Title: ASCC2 – Activating signal cointegrator 1 complex subunit 2 in Homo sapiens (entries 1 to 250 of 500)

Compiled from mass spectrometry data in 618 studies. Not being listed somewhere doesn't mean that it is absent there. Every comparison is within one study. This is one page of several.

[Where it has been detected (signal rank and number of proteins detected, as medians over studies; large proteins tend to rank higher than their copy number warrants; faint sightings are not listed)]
• CHP-212 cells  no. 300 of 1900 (1 study)
• NCI-H929 cells  no. 1200 of 8500 (1 study)
• RT-112 cells  no. 800 of 2600 (2 studies, 590 to 1000)
• JJN-3 cells  no. 1500 of 8400 (1 study)
• Flp-In T-REx 293 cells  no. 1500 of 8300 (1 study)
• MOLM-13 cells  no. 1400 of 5800 (3 studies, 1400 to 3100)
• soleus muscle  no. 1600 of 5800 (1 study)
• HEK293T cells (Homo sapiens with Severe acute respiratory syndrome coronavirus 2)  no. 1600 of 5200 (1 study)
• cholangiocytes  no. 2000 of 7500 (1 study)
• EA.hy926 cells  no. 2000 of 7900 (2 studies, 1700 to 2400)
• MDA-MB-415 cells  no. 1500 of 4000 (1 study)
• lung microvascular endothelial cells  no. 1600 of 4600 (1 study)
• Flp-In 293 cells  no. 2100 of 7700 (1 study)
• TIG-3 cells  no. 2000 of 6700 (1 study)
• giant cell tumor of bone cells  no. 2100 of 7000 (1 study)
• Merkel cell carcinoma xenograft tumor (Homo sapiens with Mus musculus)  no. 2600 of 11000 (1 study)
• MRC-5 cells (Homo sapiens with Simian adenovirus Y25 with Severe acute respiratory syndrome coronavirus 2)  no. 2000 of 5900 (1 study)
• colon organoids  no. 2200 of 7500 (1 study)
• melanoma cells  no. 2200 of 7400 (1 study)
• RC-K8 cells  no. 2300 of 7800 (1 study)
• N/TERT keratinocytes  no. 1800 of 4700 (1 study)
• MRC-5 cells  no. 2000 of 5900 (1 study)
• hTERT RPE-1 cells  no. 2200 of 7100 (3 studies, 1700 to 2700)
• mesenchymal stem cells  no. 2200 of 6900 (2 studies, 1500 to 2900)
• tumor pericytes  no. 2000 of 5600 (1 study)
• NCI-H660 cells  no. 2600 of 9500 (1 study)
• pancreas  no. 1900 of 5400 (2 studies, 1200 to 2700)
• lentoid bodies  no. 2500 of 8700 (1 study)
• bronchial epithelial cells (Homo sapiens with Severe acute respiratory syndrome-related coronavirus)  no. 2000 of 5400 (1 study)
• blood platelets  no. 1800 of 4100 (1 study)
• colon goblet cells  no. 2300 of 6800 (1 study)
• HFFF-TERT fibroblasts (Homo sapiens with human cytomegalovirus)  no. 2100 of 5800 (1 study)
• cancer cell lines  no. 2300 of 6900 (2 studies, 2200 to 2400)
• NCH82 cells  no. 1400 of 2600 (1 study)
• SCC61 cells  no. 1600 of 3300 (1 study)
• blood outgrowth endothelial cells  no. 2600 of 8300 (1 study)
• iPSC-derived endothelial cells  no. 2400 of 6700 (1 study)
• myotubes  no. 2000 of 4800 (1 study)
• pancreatic islets  no. 2100 of 5200 (2 studies, 1700 to 2500)
• Huh7 cells (Homo sapiens with MERS coronavirus)  no. 2400 of 6900 (1 study)
• N/TERT-1 keratinocytes  no. 2400 of 6900 (1 study)
• Hs 578T cells  no. 2200 of 5500 (1 study)
• bronchial epithelial cells (Homo sapiens with Severe acute respiratory syndrome coronavirus 2)  no. 2200 of 5400 (1 study)
• dermal lymphatic endothelial cells  no. 2000 of 4600 (1 study)
• A375R cells  no. 2200 of 5600 (1 study)
• VM-Cub-1 cells  no. 1500 of 2400 (1 study)
• placenta barrier model  no. 2500 of 7000 (1 study)
• SaOS-2 cells  no. 2200 of 5400 (2 studies, 1900 to 2500)
• bone marrow mesenchymal stem cells  no. 2200 of 5500 (2 studies, 2100 to 2300)
• skeletal muscle  no. 2100 of 5100 (1 study)
• LM2 cells  no. 2600 of 7400 (1 study)
• organotypic epidermis  no. 2500 of 6700 (1 study)
• WM239A cells  no. 2600 of 7200 (1 study)
• KM12SM cells  no. 2500 of 6700 (1 study)
• trophectoderm-like cells  no. 2900 of 8600 (1 study)
• H1299 cells  no. 2600 of 7300 (3 studies, 2500 to 5000)
• HaCaT cells  no. 2800 of 8400 (3 studies, 2800 to 2900)
• bronchial epithelial cells  no. 2100 of 4600 (2 studies, 2000 to 2200)
• HFF-1 cells  no. 2300 of 5400 (3 studies, 2200 to 2600)
• Tig120 fibroblasts  no. 1800 of 3500 (1 study)
• AGS cells  no. 2300 of 5300 (3 studies, 2200 to 2700)
• kidney endothelial cells  no. 2900 of 8500 (1 study)
• BJ-5ta cells  no. 2500 of 6400 (1 study)
• liver endothelial cells  no. 2900 of 8400 (1 study)
• endothelial colony forming cells  no. 2900 of 8300 (1 study)
• cardiac endothelial cells  no. 2900 of 8400 (1 study)
• BT-549 cells  no. 2700 of 7000 (3 studies, 1700 to 4400)
• LX-2 cells  no. 2700 of 7300 (2 studies, 2100 to 3400)
• Ramos cells  no. 2600 of 6600 (3 studies, 2500 to 3500)
• urothelial tumoroids  no. 2000 of 3800 (1 study)
• brain endothelial cells  no. 3000 of 8500 (1 study)
• GSC456 glioblastoma stem cells  no. 2700 of 7000 (1 study)
• iPSC-derived myoblasts  no. 2400 of 5700 (1 study)
• RPE1 cells  no. 2200 of 4600 (3 studies, 1800 to 2900)
• HPAC cells  no. 2500 of 6100 (1 study)
• lung endothelial cells  no. 3000 of 8500 (1 study)
• umbilical vein endothelial cells  no. 2500 of 5900 (3 studies, 2000 to 3600)
• HCCLM3 cells  no. 2500 of 5800 (1 study)
• glioblastoma cells  no. 2600 of 6400 (5 studies, 2100 to 3600)
• KM12 cells  no. 2400 of 5500 (2 studies, 2300 to 2500)
• HEK293 cells  no. 2700 of 7100 (32 studies, middle half 2500 to 3000)
• skin organoid epidermis  no. 2700 of 7100 (1 study)
• NCI-H1568 cells  no. 2800 of 7200 (1 study)
• MO3.13 cells  no. 1800 of 3100 (1 study)
• cancer-associated fibroblasts  no. 2700 of 6700 (2 studies, 2100 to 3300)
• SQ20B cells  no. 1900 of 3200 (1 study)
• iPS cells  no. 2800 of 7100 (2 studies, 2600 to 3000)
• BT-20 cells  no. 2600 of 6000 (2 studies, 2200 to 2900)
• A2780 cells  no. 2800 of 7300 (3 studies)
• osteosarcoma cells  no. 2800 of 7100 (1 study)
• HUVEC  no. 2700 of 6500 (5 studies, 2100 to 3400)
• NB1 cells  no. 3000 of 8300 (2 studies, 2500 to 3600)
• HFF-1 cells (Homo sapiens with Human betaherpesvirus 5)  no. 2400 of 5100 (1 study)
• transplanted colon organoids  no. 2300 of 4700 (1 study)
• KM12C cells  no. 2700 of 6800 (1 study)
• T cells  no. 2400 of 5100 (3 studies, 1900 to 3100)
• SET-2 cells  no. 2600 of 5900 (1 study)
• WaGa cells (Homo sapiens with Merkel cell polyomavirus)  no. 2200 of 4200 (1 study)
• DLD-1 cells  no. 3200 of 8900 (3 studies, 3000 to 4400)
• aortic endothelial cells  no. 3100 of 8600 (1 study)
• Caco-2 cells  no. 2800 of 7100 (2 studies, 1100 to 4600)
• fibroblasts (Homo sapiens with Murine respirovirus)  no. 2900 of 7300 (1 study)
• dermal microvascular endothelial cells  no. 2800 of 6700 (2 studies)
• MCF10A cells  no. 2900 of 7200 (5 studies, 2300 to 3600)
• glioma stem cells  no. 3100 of 8500 (2 studies, 2700 to 3600)
• SW1990 cells  no. 2900 of 7000 (1 study)
• PL-21 cells  no. 2600 of 5700 (1 study)
• ARPE-19 cells  no. 2800 of 6600 (2 studies, 2100 to 3500)
• trophoblast stem cells  no. 2500 of 5200 (2 studies, 2000 to 3000)
• MKL-1 cells (Homo sapiens with Merkel cell polyomavirus)  no. 2100 of 3900 (1 study)
• 1BR3-hTERT cells  no. 3000 of 7400 (1 study)
• osteoblasts  no. 2900 of 7100 (1 study)
• lymphoma cell lines  no. 3300 of 9100 (1 study)
• limbal epithelial stem cells  no. 2200 of 4100 (1 study)
• cultured breast cell line  no. 2900 of 6900 (1 study)
• naive pluripotent stem cells  no. 2300 of 4300 (1 study)
• OCI-AML2 cells  no. 2500 of 5200 (2 studies, 2100 to 3000)
• MCF-7 cells  no. 2800 of 6500 (18 studies, middle half 2400 to 3100)
• A549 cells (Homo sapiens with Human adenovirus C serotype 5)  no. 2600 of 5600 (1 study)
• colorectal cancer organoids  no. 2800 of 6300 (2 studies, 2600 to 2900)
• U-937 cells  no. 2700 of 6100 (4 studies, 2100 to 3900)
• A549 cells (Homo sapiens with Simian adenovirus Y25 with Severe acute respiratory syndrome coronavirus 2)  no. 2800 of 6400 (1 study)
• exocrine pancreas  no. 2700 of 5800 (2 studies, 1900 to 3400)
• LNCaP cells  no. 2800 of 6300 (5 studies, 1900 to 4300)
• A-498 cells  no. 3000 of 7400 (1 study)
• THP-1 cells  no. 2700 of 5900 (9 studies, middle half 2600 to 3000)
• PC-3 cells  no. 3000 of 7200 (6 studies, 2000 to 3900)
• EOL-1 cells  no. 2700 of 5900 (1 study)
• breast tumor  no. 2300 of 4100 (3 studies, 1100 to 3100)
• medulloblastoma tumor  no. 3200 of 8300 (1 study)
• T24 cells  no. 2700 of 5700 (3 studies, 260 to 3300)
• VL-17A cells  no. 2800 of 6100 (1 study)
• MV4-11 cells  no. 3000 of 7000 (4 studies, 2300 to 3800)
• BT-474 cells  no. 2700 of 5800 (4 studies, 1900 to 2800)
• AML cells  no. 2800 of 6200 (2 studies, 2400 to 3200)
• intermediate monocytes  no. 2300 of 4100 (1 study)
• granulosa cells  no. 2600 of 5200 (2 studies)
• fibroblasts  no. 3000 of 6800 (5 studies, 2500 to 3800)
• iPSC-derived astrocytes  no. 3000 of 6800 (4 studies, 2800 to 3500)
• brain microvascular endothelial cells  no. 2600 of 5100 (4 studies, 2200 to 3000)
• A375 cells  no. 2900 of 6200 (10 studies, middle half 2500 to 3200)
• fibroblasts (Homo sapiens with Human betaherpesvirus 5)  no. 3000 of 6900 (1 study)
• meibomian gland carcinoma cells  no. 2200 of 3800 (1 study)
• UM-UC-3 cells  no. 2400 of 4100 (2 studies, 1900 to 2800)
• CD4+ T cells  no. 3200 of 7700 (2 studies, 3100 to 3300)
• SUM159PT cells  no. 2800 of 5600 (5 studies, 1700 to 4000)
• induced pluripotent stem cells  no. 3200 of 7800 (13 studies, middle half 2700 to 3900)
• pericytes (Homo sapiens with Severe acute respiratory syndrome coronavirus 2)  no. 3000 of 6500 (1 study)
• trophectoderm stem cells  no. 2000 of 3000 (1 study)
• SNU-423 cells  no. 3000 of 6600 (1 study)
• NALM-6 cells  no. 3300 of 8100 (1 study)
• colorectal tumor  no. 3300 of 8000 (2 studies, 3300 to 3400)
• QH cells  no. 2200 of 3500 (1 study)
• MFM223 and MDA-MB-231 cells  no. 3100 of 6900 (1 study)
• U-87 MG cells  no. 3300 of 7900 (2 studies, 3100 to 3500)
• HT-29 cells  no. 3400 of 8300 (4 studies, 1900 to 3900)
• SD-1 cells  no. 2800 of 5700 (1 study)
• MelJuSo cells  no. 2600 of 5000 (2 studies, 1700 to 3600)
• HEK293T cells  no. 3000 of 6300 (28 studies, middle half 2400 to 3100)
• HPNE cells  no. 2600 of 4900 (1 study)
• LS180 cells  no. 3900 of 11000 (1 study)
• pericytes (Homo sapiens with Human immunodeficiency virus 1 with Severe acute respiratory syndrome coronavirus 2)  no. 3000 of 6500 (1 study)
• JSQ-3 cells  no. 2200 of 3300 (1 study)
• MM.1S cells  no. 2900 of 5900 (7 studies, 2100 to 3800)
• A549 cells (Homo sapiens with Influenza B virus)  no. 2800 of 5300 (1 study)
• epidermis of skin equivalent  no. 2300 of 3700 (1 study)
• 1321N1 cells  no. 3900 of 11000 (1 study)
• HT-1080 cells  no. 2700 of 5000 (5 studies, 1800 to 3300)
• iPSC-derived neurons  no. 3300 of 7500 (4 studies, 1700 to 4500)
• skin fibroblasts  no. 2600 of 4500 (5 studies, 2400 to 3100)
• kidney tubular epithelial cells  no. 3600 of 9200 (1 study)
• intestinal epithelial cell monolayers  no. 2800 of 5500 (1 study)
• UT-7 cells  no. 2900 of 5900 (1 study)
• astrocytes  no. 2600 of 4800 (2 studies, 2200 to 3000)
• KBM-7 cells  no. 3300 of 7500 (1 study)
• GP2d cells  no. 3000 of 6200 (1 study)
• keratinocytes  no. 2500 of 4200 (4 studies, 1700 to 2600)
• HaCaT cells (Homo sapiens with Human alphaherpesvirus 1)  no. 2900 of 5800 (1 study)
• HEL92.1.7 cells  no. 2900 of 5800 (1 study)
• iPSC-derived astrocytes (Homo sapiens with JC polyomavirus)  no. 3300 of 7600 (1 study)
• SK-OV-3 cells  no. 2600 of 4400 (2 studies, 2100 to 3000)
• SKM-1 cells  no. 3000 of 6000 (1 study)
• neural stem cells  no. 3500 of 8400 (2 studies, 3100 to 4000)
• DAOY cells  no. 3000 of 5900 (2 studies, 2300 to 3700)
• colon cancer cells  no. 3000 of 6100 (1 study)
• liver sinusoidal endothelial cells  no. 3200 of 6800 (1 study)
• PeTa cells  no. 2400 of 3700 (1 study)
• OCI-AML5 cells  no. 3000 of 5900 (1 study)
• SIG-M5 cells  no. 3000 of 5800 (1 study)
• synovial fibroblasts  no. 3000 of 6000 (1 study)
• stem cell-derived islets  no. 2700 of 4700 (1 study)
• THP-1 macrophages  no. 2900 of 5500 (6 studies, 1400 to 3900)
• T47D cells  no. 3000 of 5700 (4 studies, 1900 to 3600)
• U1 cells (Homo sapiens with Human immunodeficiency virus 1)  no. 3100 of 6400 (1 study)
• Kasumi-1 cells  no. 2800 of 5200 (2 studies, 2000 to 3700)
• SW480 cells  no. 3600 of 8200 (4 studies, 3000 to 5200)
• JHOC-5 cells  no. 3300 of 6900 (2 studies, 2400 to 4100)
• T-REx-293 cells  no. 3300 of 7100 (2 studies, 3000 to 3600)
• SK-MEL-28 cells  no. 4100 of 11000 (1 study)
• SNU-C5 cells (Homo sapiens with Escherichia coli)  no. 3800 of 9100 (1 study)
• Hep3B2.1-7 cells  no. 3200 of 6600 (1 study)
• Calu-3 cells (Homo sapiens with Severe acute respiratory syndrome coronavirus 2)  no. 3400 of 7400 (3 studies, 2900 to 4600)
• SH-SY5Y cells  no. 3400 of 7500 (10 studies, middle half 3300 to 4300)
• HMC3 cells  no. 3600 of 8100 (2 studies, 2700 to 4400)
• kidney  no. 3200 of 6400 (1 study)
• hepatocytes  no. 2900 of 5200 (1 study)
• MM6 cells  no. 3100 of 5900 (1 study)
• EBC-1 cells  no. 3300 of 7100 (1 study)
• CD34+ hematopoietic stem/progenitor cells  no. 3300 of 7000 (1 study)
• HCT116 cells  no. 3300 of 6700 (19 studies, middle half 2400 to 3500)
• HepG2 cells  no. 3500 of 7800 (12 studies, middle half 3200 to 4000)
• OVCAR-3 cells  no. 3700 of 8700 (2 studies, 3000 to 4500)
• metastatic pancreatic ductal adenocarcinoma tumor  no. 3400 of 7000 (1 study)
• A549 cells  no. 3500 of 7300 (17 studies, middle half 3100 to 3800)
• HEK293A cells  no. 2700 of 4400 (1 study)
• BE(2)-C cells  no. 3500 of 7400 (1 study)
• pericytes  no. 3300 of 6500 (1 study)
• bone marrow mesenchymal stromal cells  no. 3100 of 5800 (1 study)
• HMy2.C1R cells  no. 3600 of 7700 (1 study)
• Huh7 cells  no. 3500 of 7600 (7 studies, 2400 to 5200)
• H441 cells  no. 3600 of 7700 (2 studies, 3300 to 3900)
• HL-60 cells  no. 3000 of 5500 (2 studies, 2600 to 3500)
• RS4;11 cells  no. 3100 of 5800 (1 study)
• ES-2 cells  no. 2800 of 4800 (1 study)
• AMO-1 cells  no. 3000 of 5300 (1 study)
• HFFF-TERT fibroblasts (Homo sapiens with Human betaherpesvirus 5)  no. 3400 of 7000 (2 studies, 2900 to 4000)
• patient-derived tumoroids  no. 3400 of 6600 (1 study)
• NCI-H1975 cells  no. 3700 of 7900 (1 study)
• hESC-derived organoids  no. 3500 of 7200 (1 study)
• monocyte-derived macrophages  no. 3100 of 5800 (2 studies, 2800 to 3500)
• SNU-C5 cells  no. 3700 of 8000 (1 study)
• ME-1 cells  no. 3100 of 5800 (1 study)
• colorectal adenoma  no. 3000 of 5200 (2 studies, 2500 to 3400)
• CD8+ CAR-T cells  no. 3300 of 6400 (1 study)
• skin  no. 2900 of 4700 (4 studies, 2200 to 3200)
• K562 cells  no. 3500 of 6900 (17 studies, middle half 3000 to 3700)
• NIH:OVCAR-3 cells  no. 2900 of 4900 (1 study)
• enteroids  no. 3300 of 6300 (1 study)
• IGROV1 cells  no. 3000 of 5200 (1 study)
• HFFF-TERT fibroblasts  no. 3500 of 6900 (2 studies, 3300 to 3600)
• iPSC-derived cardiomyocytes  no. 3300 of 6400 (4 studies, 2400 to 3800)
• HFFF2 cells  no. 3400 of 6700 (1 study)
• TT cells  no. 3800 of 8100 (1 study)
• HEK293 Flp-In cells  no. 3900 of 8400 (1 study)
• H460 cells  no. 3400 of 6500 (1 study)
• SKOV3-IP1 cells  no. 3300 of 6300 (1 study)
• gastric cancer cell lines  no. 3600 of 7500 (1 study)
• KG-1a cells  no. 3300 of 6000 (1 study)
• QBI-293 cells  no. 3500 of 7000 (1 study)
• stem cell-derived cerebral organoids  no. 3200 of 5600 (1 study)